## Chlorocebus sabaeus S100A13 (S100 calcium binding protein A13)

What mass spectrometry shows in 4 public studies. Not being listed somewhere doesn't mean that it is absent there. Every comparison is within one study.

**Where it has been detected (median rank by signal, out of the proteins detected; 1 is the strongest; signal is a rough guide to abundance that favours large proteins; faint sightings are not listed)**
• COS-7 cells | no. 1100 of 7900 (1 study)
• Vero E6 cells | no. 1800 of 6100 (1 study)
• Vero E6 cells (Chlorocebus sabaeus with Severe acute respiratory syndrome coronavirus 2) | no. 1700 of 4400 (3 studies, 620 to 1900)